**Protein content of human ACH-3P first-trimester trophoblast cells grown in two-dimensional culture (1 to 215 of 2590)**

ACH-3P is a human trophoblast cell line made by fusing primary first-trimester trophoblasts with the choriocarcinoma line AC1-1. It keeps a cytotrophoblast-like character and can give rise to extravillous-like and syncytial-like cells. Here the cells were grown as a conventional monolayer in serum-containing medium, as a reference for organoids grown in Matrigel or a bioprinted synthetic matrix.

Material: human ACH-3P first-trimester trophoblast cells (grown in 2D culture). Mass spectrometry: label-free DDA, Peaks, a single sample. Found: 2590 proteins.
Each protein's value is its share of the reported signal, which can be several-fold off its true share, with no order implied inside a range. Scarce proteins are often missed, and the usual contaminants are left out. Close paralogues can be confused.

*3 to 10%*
GAPDH
KRT8

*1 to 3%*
ACTG1
AHNAK
ENO1
H4C1
HSP90AA1
HSP90AB1
HSPA8
KRT18
MYH9

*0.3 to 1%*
ACTN1
ANXA5
ATIC
ATP5F1B
CANX
CLTC
DHX9
EEF1A1
EEF1G
EEF2
EIF4A1
EIF5A
FASN
FLNA
FLNB
FSCN1
HMGB1
HNRNPA2B1
HNRNPK
HNRNPU
HSP90AA2P
HSP90B1
HSPA5
HSPA9
HSPD1
HSPE1
IQGAP1
KPNB1
MYL6
NCL
P4HB
PGK1
PKM
PPIA
PRDX6
PSAT1
RPLP2
SLC3A2
SPTAN1
TKT
TPI1
TUBB
UBC
XRCC6

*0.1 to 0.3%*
A0A3B3IS95, L-lactate dehydrogenase
AARS1
ACLY
AHCY
AKR1B1
ALDOA
ALYREF
ANP32B
ANXA2
ATP1A1
ATP1B3
ATP5F1A
C1QBP
CALM2
CALR
CCT2
CCT3
CCT4
CCT5
CCT6A
CCT7
CCT8
CNDP2
CSE1L
CTNNA1
CTNNB1
CTNND1
CYCS
DBI
DDX17
DSP
DYNC1H1
EEF1B2
EIF3L
EIF5A2
EIF5AL1
EPRS1
FBL
FKBP3
FNBP1L
G3BP1
GLDC
GLO1
GPI
GSTP1
H2AC18
H2AZ1
H2BC14
H3-7
HMGB1P1
HMGB2
HNRNPAB
HSPA1A
HSPE1-MOB4
HYOU1
IARS1
ILF3
ISYNA1
KHSRP
LCP1
LDHA
LDHB
LMNB1
LRPPRC
MACROH2A1
MATR3
MDH2
MIF
NASP
NLRP2
NME1
NME2
NME2P1
NPEPPS
NPM1
PABPC1
PABPC3
PARP1
PDIA6
PEBP1
PFKL
PFKP
PFN1
PGAM1
PGK2
PHGDH
PLS3
PNP
PPA1
PPIB
PPP2R1A
PRDX1
PRDX3
PRKDC
PSMD2
PYGL
QARS1
RAN
RNPEP
RPL10A
RPL12
RPL15
RPL17
RPL27
RPL3
RPL4
RPL5
RPL6
RPL7
RPL8
RPN1
RPS10
RPS10-NUDT3
RPS13
RPS18
RPS19
RPS2
RPS20
RPS25
RPS3
RPS5
RPS7
RPS9
RPSA
S100A10
S100A11
SEPTIN2
SERPINB9
SF3B1
SFPQ
SLC2A14
SLC2A3
SND1
SNRNP200
SPTBN1
SRSF3
SSB
STIP1
TAGLN2
TCP1
TLN1
TMED10
TRIM28
TXN
UBE2I
VCP
WARS1
XPO1
XRCC5
YARS1
YWHAZ

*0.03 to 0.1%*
CARHSP1
DDX5
FKBP4
KHDRBS1
PDLIM1
RCN1
RPS15
RPS15A
SERPINH1

Keratins 8 and 18, the intermediate filaments typical of simple epithelia and trophoblast, are among the most abundant proteins alongside glycolytic enzymes, cytoskeletal proteins and chaperones. Fatty acid synthase and the amino acid transporter subunit SLC3A2 also rank high, consistent with actively growing cells. Because the line is part choriocarcinoma, its protein content may differ from that of primary trophoblasts.